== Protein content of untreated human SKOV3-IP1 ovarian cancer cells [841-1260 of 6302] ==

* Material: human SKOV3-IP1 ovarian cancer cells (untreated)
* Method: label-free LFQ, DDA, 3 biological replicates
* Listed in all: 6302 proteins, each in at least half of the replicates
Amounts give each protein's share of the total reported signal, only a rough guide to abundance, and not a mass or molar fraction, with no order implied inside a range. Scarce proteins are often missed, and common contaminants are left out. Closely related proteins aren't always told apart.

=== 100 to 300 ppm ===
* ABCF1 (ATP-binding cassette sub-family F member 1)
* ACO1 (Cytoplasmic aconitate hydratase)
* ACTL6A (Actin-like protein 6A)
* ADK (Adenosine kinase)
* ADSL (Adenylosuccinate lyase)
* AFDN (Afadin)
* AGFG1 (Arf-GAP domain and FG repeat-containing protein 1)
* AHCYL1 (S-adenosylhomocysteine hydrolase-like protein 1)
* AKR1C1 (Aldo-keto reductase family 1 member C1)
* AKR7A2 (Aflatoxin B1 aldehyde reductase member 2)
* ALCAM (CD166 antigen)
* ALDH9A1 (4-trimethylaminobutyraldehyde dehydrogenase)
* ALDOC (Fructose-bisphosphate aldolase C)
* AP1B1 (AP-1 complex subunit beta-1)
* AP1M1 (AP-1 complex subunit mu-1)
* AP2M1 (AP-2 complex subunit mu)
* AP3D1 (AP-3 complex subunit delta-1)
* APEH (Acylamino-acid-releasing enzyme)
* APMAP (Adipocyte plasma membrane-associated protein)
* APOL2 (Apolipoprotein L2)
* ARF4 (ADP-ribosylation factor 4)
* ARF6 (ADP-ribosylation factor 6)
* ARPC5 (Actin-related protein 2/3 complex subunit 5)
* ASPH (Aspartyl/asparaginyl beta-hydroxylase)
* ATG9A (Autophagy-related protein 9A)
* ATOX1 (Copper transport protein ATOX1)
* ATP1B3 (Sodium/potassium-transporting ATPase subunit beta-3)
* ATP5PF (ATP synthase peripheral stalk subunit F6, mitochondrial)
* ATP6V1A (V-type proton ATPase catalytic subunit A)
* BAG3 (BAG family molecular chaperone regulator 3)
* BAIAP2 (BAR/IMD domain-containing adapter protein 2)
* BCCIP (BRCA2 and CDKN1A-interacting protein)
* BLVRB (Flavin reductase (NADPH))
* BRIX1 (Ribosome biogenesis protein BRX1 homolog)
* BSG (Basigin)
* BUB3 (Mitotic checkpoint protein BUB3)
* CAB39 (Calcium-binding protein 39)
* CAPZA2 (F-actin-capping protein subunit alpha-2)
* CCAR1 (Cell division cycle and apoptosis regulator protein 1)
* CCDC124 (Coiled-coil domain-containing protein 124)
* CCDC47 (PAT complex subunit CCDC47)
* CCDC6 (Coiled-coil domain-containing protein 6)
* CDC5L (Cell division cycle 5-like protein)
* CES2 (Cocaine esterase)
* CFL2 (Cofilin-2)
* CHERP (Calcium homeostasis endoplasmic reticulum protein)
* CIAPIN1 (Anamorsin)
* CLINT1 (Clathrin interactor 1)
* CNN2 (Calponin-2)
* CNOT1 (CCR4-NOT transcription complex subunit 1)
* CNP (2',3'-cyclic-nucleotide 3'-phosphodiesterase)
* COLGALT1 (Procollagen galactosyltransferase 1)
* COPE (Coatomer subunit epsilon)
* COPS2 (COP9 signalosome complex subunit 2)
* COX5B (Cytochrome c oxidase subunit 5B, mitochondrial)
* CPD (Carboxypeptidase D)
* CPSF6 (Cleavage and polyadenylation specificity factor subunit 6)
* CPSF7 (Cleavage and polyadenylation specificity factor subunit 7)
* CROCC (Rootletin)
* CRTAP (Cartilage-associated protein)
* CSNK2B (Casein kinase II subunit beta)
* CSRP1 (Cysteine and glycine-rich protein 1)
* CSTF2 (Cleavage stimulation factor subunit 2)
* CSTF3 (Cleavage stimulation factor subunit 3)
* CUL4A (Cullin-4A)
* CYRIB (CYFIP-related Rac1 interactor B)
* DCDC2 (Doublecortin domain-containing protein 2)
* DDT/DDTL (D-dopachrome decarboxylase)
* DDX18 (ATP-dependent RNA helicase DDX18)
* DDX19A (ATP-dependent RNA helicase DDX19A)
* DDX24 (ATP-dependent RNA helicase DDX24)
* DDX27 (Probable ATP-dependent RNA helicase DDX27)
* DDX42 (ATP-dependent RNA helicase DDX42)
* DDX54 (ATP-dependent RNA helicase DDX54)
* DECR1 (2,4-dienoyl-CoA reductase [(3E)-enoyl-CoA-producing], mitochondrial)
* DIABLO (Diablo IAP-binding mitochondrial protein)
* DIAPH1 (Protein diaphanous homolog 1)
* DKC1 (H/ACA ribonucleoprotein complex subunit DKC1)
* DLD (Dihydrolipoyl dehydrogenase, mitochondrial)
* DNAJA2 (DnaJ homolog subfamily A member 2)
* DNAJB1 (DnaJ homolog subfamily B member 1)
* DNAJC8 (DnaJ homolog subfamily C member 8)
* DNAJC9 (DnaJ homolog subfamily C member 9)
* DPP4 (Dipeptidyl peptidase 4)
* DRG1 (Developmentally-regulated GTP-binding protein 1)
* DTYMK (Thymidylate kinase)
* DUT (Deoxyuridine 5'-triphosphate nucleotidohydrolase, mitochondrial)
* DYNLRB1/DYNLRB2 (Dynein light chain roadblock-type 1)
* EBNA1BP2 (Probable rRNA-processing protein EBP2)
* ECH1 (Delta(3,5)-Delta(2,4)-dienoyl-CoA isomerase, mitochondrial)
* ECI1 (Enoyl-CoA delta isomerase 1, mitochondrial)
* EDF1 (Endothelial differentiation-related factor 1)
* EEF1E1 (Eukaryotic translation elongation factor 1 epsilon-1)
* EGFR (Epidermal growth factor receptor)
* EIF1 (Eukaryotic translation initiation factor 1)
* EIF1AX/EIF1AY (Eukaryotic translation initiation factor 1A, X-chromosomal)
* EIF2A (Eukaryotic translation initiation factor 2A)
* EIF2AK2 (Interferon-induced, double-stranded RNA-activated protein kinase)
* EIF3D (Eukaryotic translation initiation factor 3 subunit D)
* EIF3H (Eukaryotic translation initiation factor 3 subunit H)
* EIF3K (Eukaryotic translation initiation factor 3 subunit K)
* EIF3M (Eukaryotic translation initiation factor 3 subunit M)
* ELOB (Elongin-B)
* EMD (Emerin)
* EPHX1 (Epoxide hydrolase 1)
* ERAP2 (Endoplasmic reticulum aminopeptidase 2)
* ERGIC3 (Endoplasmic reticulum-Golgi intermediate compartment protein 3)
* EWSR1 (RNA-binding protein EWS)
* FAM98B (Protein FAM98B)
* FARSA (Phenylalanine--tRNA ligase alpha subunit)
* FKBP1A (Peptidyl-prolyl cis-trans isomerase FKBP1A)
* FKBP2 (Peptidyl-prolyl cis-trans isomerase FKBP2)
* FLOT1 (Flotillin-1)
* FLOT2 (Flotillin-2)
* FUBP3 (Far upstream element-binding protein 3)
* G3BP2 (Ras GTPase-activating protein-binding protein 2)
* GALK1 (Galactokinase)
* GARS1 (Glycine--tRNA ligase)
* GDA (Guanine deaminase)
* GEMIN5 (Gem-associated protein 5)
* GET3 (ATPase GET3)
* GGH (Gamma-glutamyl hydrolase)
* GIGYF2 (GRB10-interacting GYF protein 2)
* GLOD4 (Glyoxalase domain-containing protein 4)
* GNAS (Guanine nucleotide-binding protein G(s) subunit alpha isoforms short)
* GNB1 (Guanine nucleotide-binding protein G(I)/G(S)/G(T) subunit beta-1)
* GNE (Bifunctional UDP-N-acetylglucosamine 2-epimerase/N-acetylmannosamine kinase)
* GNL3 (Guanine nucleotide-binding protein-like 3)
* GNPDA1 (Glucosamine-6-phosphate deaminase 1)
* GOLGA3 (Golgin subfamily A member 3)
* GOLGB1 (Golgin subfamily B member 1)
* GORASP2 (Golgi reassembly-stacking protein 2)
* GRB2 (Growth factor receptor-bound protein 2)
* GRPEL1 (GrpE protein homolog 1, mitochondrial)
* GTPBP4 (GTP-binding protein 4)
* H1-10 (Histone H1.10)
* HACD3 (Very-long-chain (3R)-3-hydroxyacyl-CoA dehydratase 3)
* HARS1 (Histidine--tRNA ligase, cytoplasmic)
* HDAC2 (Histone deacetylase 2)
* HEATR1 (HEAT repeat-containing protein 1)
* HEXB (Beta-hexosaminidase subunit beta)
* HEXIM1 (Protein HEXIM1)
* HGS (Hepatocyte growth factor-regulated tyrosine kinase substrate)
* HMGB3 (High mobility group protein B3)
* HMGN3 (High mobility group nucleosome-binding domain-containing protein 3)
* HSD17B12 (Very-long-chain 3-oxoacyl-CoA reductase)
* IDE (Insulin-degrading enzyme)
* IGF2R (Cation-independent mannose-6-phosphate receptor)
* IKBIP (Inhibitor of nuclear factor kappa-B kinase-interacting protein)
* INF2 (Inverted formin-2)
* ITGA6 (Integrin alpha-6)
* ITGAV (Integrin alpha-V)
* ITPA (Inosine triphosphate pyrophosphatase)
* IVD (Isovaleryl-CoA dehydrogenase, mitochondrial)
* KANK2 (KN motif and ankyrin repeat domain-containing protein 2)
* KNOP1 (Lysine-rich nucleolar protein 1)
* KPNA3 (Importin subunit alpha-4)
* KPNA6 (Importin subunit alpha-7)
* L1CAM (Neural cell adhesion molecule L1)
* LAMC1 (Laminin subunit gamma-1)
* LARS1 (Leucine--tRNA ligase, cytoplasmic)
* LETM1 (Mitochondrial proton/calcium exchanger protein)
* LMAN1 (Protein ERGIC-53)
* LPP (Lipoma-preferred partner)
* LRPAP1 (Alpha-2-macroglobulin receptor-associated protein)
* LUZP1 (Leucine zipper protein 1)
* LYPLA2 (Acyl-protein thioesterase 2)
* MACROH2A2 (Core histone macro-H2A.2)
* MAGOHB (Protein mago nashi homolog 2)
* MANF (Mesencephalic astrocyte-derived neurotrophic factor)
* MAP2K1 (Dual specificity mitogen-activated protein kinase kinase 1)
* MAP2K2 (Dual specificity mitogen-activated protein kinase kinase 2)
* MAVS (Mitochondrial antiviral-signaling protein)
* ME2 (NAD-dependent malic enzyme, mitochondrial)
* MEX3D (RNA-binding protein MEX3D)
* MISP (Mitotic interactor and substrate of PLK1)
* MOB1A (MOB kinase activator 1A)
* MRTO4 (mRNA turnover protein 4 homolog)
* MSH2 (DNA mismatch repair protein Msh2)
* MSH6 (DNA mismatch repair protein Msh6)
* MTA2 (Metastasis-associated protein MTA2)
* MTCH2 (Mitochondrial carrier homolog 2)
* MTDH (Protein LYRIC)
* MTPN (Myotrophin)
* MTREX (Exosome RNA helicase MTR4)
* MYBBP1A (Myb-binding protein 1A)
* MYDGF (Myeloid-derived growth factor)
* MYG1 (MYG1 exonuclease)
* MYH14 (Myosin-14)
* MYO1B (Unconventional myosin-Ib)
* MYO1E (Unconventional myosin-Ie)
* MYO6 (Unconventional myosin-VI)
* NAA50 (N-alpha-acetyltransferase 50)
* NANS (N-acetylneuraminate-9-phosphate synthase)
* NAT10 (RNA cytidine acetyltransferase)
* NAXE (NAD(P)H-hydrate epimerase)
* NCAPD2 (Condensin complex subunit 1)
* NDUFS1 (NADH-ubiquinone oxidoreductase 75 kDa subunit, mitochondrial)
* NIN (Ninein)
* NLN (Neurolysin, mitochondrial)
* NOMO1/NOMO3 (BOS complex subunit NOMO1)
* NOSIP (Nitric oxide synthase-interacting protein)
* NRDC (Nardilysin)
* NT5DC1 (5'-nucleotidase domain-containing protein 1)
* NUCB1 (Nucleobindin-1)
* NUDT21 (Cleavage and polyadenylation specificity factor subunit 5)
* NUDT5 (ADP-sugar pyrophosphatase)
* NUFIP2 (FMR1-interacting protein NUFIP2)
* NUP133 (Nuclear pore complex protein Nup133)
* NUP153 (Nuclear pore complex protein Nup153)
* NUP155 (Nuclear pore complex protein Nup155)
* NUP210 (Nuclear pore membrane glycoprotein 210)
* NUP214 (Nuclear pore complex protein Nup214)
* NUP50 (Nuclear pore complex protein Nup50)
* NUP98 (Nuclear pore complex protein Nup98-Nup96)
* OAT (Ornithine aminotransferase, mitochondrial)
* OGT (UDP-N-acetylglucosamine--peptide N-acetylglucosaminyltransferase 110 kDa subunit)
* OPA1 (Dynamin-like GTPase OPA1, mitochondrial)
* OTUB1 (Ubiquitin thioesterase OTUB1)
* P3H1 (Prolyl 3-hydroxylase 1)
* P4HA1 (Prolyl 4-hydroxylase subunit alpha-1)
* PACSIN2 (Protein kinase C and casein kinase substrate in neurons protein 2)
* PAFAH1B1 (Platelet-activating factor acetylhydrolase IB subunit beta)
* PALLD (Palladin)
* PARP4 (Protein mono-ADP-ribosyltransferase PARP4)
* PARVA (Alpha-parvin)
* PBK (Lymphokine-activated killer T-cell-originated protein kinase)
* PC (Pyruvate carboxylase, mitochondrial)
* PCBD1 (Pterin-4-alpha-carbinolamine dehydratase)
* PCNP (PEST proteolytic signal-containing nuclear protein)
* PCYOX1 (Prenylcysteine oxidase 1)
* PDAP1 (28 kDa heat- and acid-stable phosphoprotein)
* PDCD10 (Programmed cell death protein 10)
* PDCD11 (Protein RRP5 homolog)
* PDCD5 (Programmed cell death protein 5)
* PDHA1 (Pyruvate dehydrogenase E1 component subunit alpha, somatic form, mitochondrial)
* PDLIM5 (PDZ and LIM domain protein 5)
* PDS5A (Sister chromatid cohesion protein PDS5 homolog A)
* PDXDC1 (Pyridoxal-dependent decarboxylase domain-containing protein 1)
* PEPD (Xaa-Pro dipeptidase)
* PES1 (Pescadillo homolog)
* PFAS (Phosphoribosylformylglycinamidine synthase)
* PFDN1 (Prefoldin subunit 1)
* PFDN2 (Prefoldin subunit 2)
* PFDN5 (Prefoldin subunit 5)
* PFDN6 (Prefoldin subunit 6)
* PFKL (ATP-dependent 6-phosphofructokinase, liver type)
* PGM3 (Phosphoacetylglucosamine mutase)
* PGRMC1 (Membrane-associated progesterone receptor component 1)
* PICALM (Phosphatidylinositol-binding clathrin assembly protein)
* PITPNB (Phosphatidylinositol transfer protein beta isoform)
* PKP3 (Plakophilin-3)
* PLCB3 (1-phosphatidylinositol 4,5-bisphosphate phosphodiesterase beta-3)
* PLOD1 (Procollagen-lysine,2-oxoglutarate 5-dioxygenase 1)
* PLPBP (Pyridoxal phosphate homeostasis protein)
* PNPT1 (Polyribonucleotide nucleotidyltransferase 1, mitochondrial)
* PODXL (Podocalyxin)
* POLDIP3 (Polymerase delta-interacting protein 3)
* POP1 (Ribonucleases P/MRP protein subunit POP1)
* PPIL1 (Peptidyl-prolyl cis-trans isomerase-like 1)
* PPP1CA (Serine/threonine-protein phosphatase PP1-alpha catalytic subunit)
* PPP1R12A (Protein phosphatase 1 regulatory subunit 12A)
* PPP2CA (Serine/threonine-protein phosphatase 2A catalytic subunit alpha isoform)
* PPP2R5D (Serine/threonine-protein phosphatase 2A 56 kDa regulatory subunit delta isoform)
* PPP5C (Serine/threonine-protein phosphatase 5)
* PRKAR1A (cAMP-dependent protein kinase type I-alpha regulatory subunit)
* PRPF40A (Pre-mRNA-processing factor 40 homolog A)
* PRPF6 (Pre-mRNA-processing factor 6)
* PRPS1 (Ribose-phosphate pyrophosphokinase 1)
* PSIP1 (PC4 and SFRS1-interacting protein)
* PSMB3 (Proteasome subunit beta type-3)
* PSMB6 (Proteasome subunit beta type-6)
* PSMD5 (26S proteasome non-ATPase regulatory subunit 5)
* PSME2 (Proteasome activator complex subunit 2)
* PTBP3 (Polypyrimidine tract-binding protein 3)
* PTK7 (Inactive tyrosine-protein kinase 7)
* PTPA (Serine/threonine-protein phosphatase 2A activator)
* PTPN11 (Tyrosine-protein phosphatase non-receptor type 11)
* QPRT (Nicotinate-nucleotide pyrophosphorylase [carboxylating])
* RAB14 (Ras-related protein Rab-14)
* RAB1A (Ras-related protein Rab-1A)
* RAB2A (Ras-related protein Rab-2A)
* RAE1 (mRNA export factor RAE1)
* RAI14 (Ankycorbin)
* RBM17 (Splicing factor 45)
* RBM3 (RNA-binding protein 3)
* RBM39 (RNA-binding protein 39)
* RBM8A (RNA-binding protein 8A)
* RCC1 (Regulator of chromosome condensation)
* RCN1 (Reticulocalbin-1)
* REEP5 (Receptor expression-enhancing protein 5)
* RFC4 (Replication factor C subunit 4)
* RHOA (Transforming protein RhoA)
* RIC8A (Chaperone Ric-8A)
* RIOX1 (Ribosomal oxygenase 1)
* RNF213 (E3 ubiquitin-protein ligase RNF213)
* RNH1 (Ribonuclease inhibitor)
* ROCK1 (Rho-associated protein kinase 1)
* RPA1 (Replication protein A 70 kDa DNA-binding subunit)
* RPL34 (Large ribosomal subunit protein eL34)
* RPL36AL (Ribosomal protein eL42-like)
* RPL37A (Large ribosomal subunit protein eL43)
* RPL38 (Large ribosomal subunit protein eL38)
* RPS15A (Small ribosomal subunit protein uS8)
* RPS28 (Small ribosomal subunit protein eS28)
* RRM1 (Ribonucleoside-diphosphate reductase large subunit)
* RRM2 (Ribonucleoside-diphosphate reductase subunit M2)
* RRP1B (Ribosomal RNA processing protein 1 homolog B)
* RTRAF (RNA transcription, translation and transport factor protein)
* SAE1 (SUMO-activating enzyme subunit 1)
* SART3 (Spliceosome associated factor 3, U4/U6 recycling protein)
* SCFD1 (Sec1 family domain-containing protein 1)
* SDHA (Succinate dehydrogenase [ubiquinone] flavoprotein subunit, mitochondrial)
* SEC16A (Protein transport protein Sec16A)
* SEC23A (Protein transport protein Sec23A)
* SEC23IP (SEC23-interacting protein)
* SEC24C (Protein transport protein Sec24C)
* SEC61A1 (Protein transport protein Sec61 subunit alpha isoform 1)
* SERPINB1 (Leukocyte elastase inhibitor)
* SERPINB9 (Serpin B9)
* SF1 (Splicing factor 1)
* SFXN1 (Sideroflexin-1)
* SGTA (Small glutamine-rich tetratricopeptide repeat-containing protein alpha)
* SH3BGRL3 (SH3 domain-binding glutamic acid-rich-like protein 3)
* SH3GL1 (Endophilin-A2)
* SH3GLB2 (Endophilin-B2)
* SLC1A5 (Neutral amino acid transporter B(0))
* SLC25A1 (Tricarboxylate transport protein, mitochondrial)
* SLC25A13 (Electrogenic aspartate/glutamate antiporter SLC25A13, mitochondrial)
* SLC2A1 (Solute carrier family 2, facilitated glucose transporter member 1)
* SLC7A5 (Large neutral amino acids transporter small subunit 1)
* SLIRP (SRA stem-loop-interacting RNA-binding protein, mitochondrial)
* SLK (STE20-like serine/threonine-protein kinase)
* SMARCA5 (SWI/SNF-related matrix-associated actin-dependent regulator of chromatin subfamily A member 5)
* SMCHD1 (Structural maintenance of chromosomes flexible hinge domain-containing protein 1)
* SMS (Spermine synthase)
* SNRNP40 (U5 small nuclear ribonucleoprotein 40 kDa protein)
* SNRPA1 (U2 small nuclear ribonucleoprotein A')
* SNRPB/SNRPN (Small nuclear ribonucleoprotein-associated proteins B and B')
* SNRPB2 (U2 small nuclear ribonucleoprotein B'')
* SNRPD3 (Small nuclear ribonucleoprotein Sm D3)
* SNRPF (Small nuclear ribonucleoprotein F)
* SNW1 (SNW domain-containing protein 1)
* SNX1 (Sorting nexin-1)
* SNX3 (Sorting nexin-3)
* SORD (Sorbitol dehydrogenase)
* SPTLC1 (Serine palmitoyltransferase 1)
* SQOR (Sulfide:quinone oxidoreductase, mitochondrial)
* SRI (Sorcin)
* SRP54 (Signal recognition particle subunit SRP54)
* SSBP1 (Single-stranded DNA-binding protein, mitochondrial)
* SSR4 (Translocon-associated protein subunit delta)
* STAM (Signal transducing adapter molecule 1)
* STK26 (Serine/threonine-protein kinase 26)
* STXBP2 (Syntaxin-binding protein 2)
* SUCLA2 (Succinate--CoA ligase [ADP-forming] subunit beta, mitochondrial)
* SUCLG1 (Succinate--CoA ligase [ADP/GDP-forming] subunit alpha, mitochondrial)
* SUCLG2 (Succinate--CoA ligase [GDP-forming] subunit beta, mitochondrial)
* SUGP2 (SURP and G-patch domain-containing protein 2)
* SULT1A4/SULT1A3 (Sulfotransferase 1A4)
* SUMO1 (Small ubiquitin-related modifier 1)
* SURF4 (Surfeit locus protein 4)
* SWAP70 (Switch-associated protein 70)
* SYAP1 (Synapse-associated protein 1)
* SYMPK (Symplekin)
* TARDBP (TAR DNA-binding protein 43)
* TBCE (Tubulin-specific chaperone E)
* TBL1XR1 (F-box-like/WD repeat-containing protein TBL1XR1)
* TECR (Very-long-chain enoyl-CoA reductase)
* TES (Testin)
* TFG (Protein TFG)
* THBS1 (Thrombospondin-1)
* THOP1 (Thimet oligopeptidase)
* TIMM44 (Mitochondrial import inner membrane translocase subunit TIM44)
* TMED2 (Transmembrane emp24 domain-containing protein 2)
* TMEM43 (Transmembrane protein 43)
* TMX1 (Thioredoxin-related transmembrane protein 1)
* TNKS1BP1 (182 kDa tankyrase-1-binding protein)
* TOMM22 (Mitochondrial import receptor subunit TOM22 homolog)
* TOMM34 (Mitochondrial import receptor subunit TOM34)
* TOMM40 (Mitochondrial import receptor subunit TOM40 homolog)
* TOMM70 (Mitochondrial import receptor subunit TOM70)
* TOR1AIP1 (Torsin-1A-interacting protein 1)
* TP53BP1 (TP53-binding protein 1)
* TPD52 (Tumor protein D52)
* TPP2 (Tripeptidyl-peptidase 2)
* TRIP13 (Pachytene checkpoint protein 2 homolog)
* TSN (Translin)
* TTLL12 (Tubulin--tyrosine ligase-like protein 12)
* U2AF1 (Splicing factor U2AF 35 kDa subunit)
* U2SURP (U2 snRNP-associated SURP motif-containing protein)
* UBA6 (Ubiquitin-like modifier-activating enzyme 6)
* UBE2L3 (Ubiquitin-conjugating enzyme E2 L3)
* UBE2M (NEDD8-conjugating enzyme Ubc12)
* UBQLN1 (Ubiquilin-1)
* UFD1 (Ubiquitin recognition factor in ER-associated degradation protein 1)
* UFL1 (E3 UFM1-protein ligase 1)
* UFM1 (Ubiquitin-fold modifier 1)
* UMPS (Uridine 5'-monophosphate synthase)
* UNC45A (Protein unc-45 homolog A)
* UQCRC1 (Cytochrome b-c1 complex subunit 1, mitochondrial)
* UQCRFS1/UQCRFS1P1 (Cytochrome b-c1 complex subunit Rieske, mitochondrial)
* USO1 (General vesicular transport factor p115)
* USP39 (Ubiquitin carboxyl-terminal hydrolase 39)
* USP5 (Ubiquitin carboxyl-terminal hydrolase 5)
* USP7 (Ubiquitin carboxyl-terminal hydrolase 7)
* USP9X (Ubiquitin carboxyl-terminal hydrolase 9X)
* VAPB (Vesicle-associated membrane protein-associated protein B/C)
* VASP (Vasodilator-stimulated phosphoprotein)
* VPS29 (Vacuolar protein sorting-associated protein 29)
* VPS4B (Vacuolar protein sorting-associated protein 4B)
* VTA1 (Vacuolar protein sorting-associated protein VTA1 homolog)
* WDR12 (Ribosome biogenesis protein WDR12)
* WDR36 (WD repeat-containing protein 36)
* XPNPEP1 (Xaa-Pro aminopeptidase 1)
* YTHDF2 (YTH domain-containing family protein 2)
* YTHDF3 (YTH domain-containing family protein 3)
* ZFR (Zinc finger RNA-binding protein)
* ZNF185 (Zinc finger protein 185)
* ZNF326 (DBIRD complex subunit ZNF326)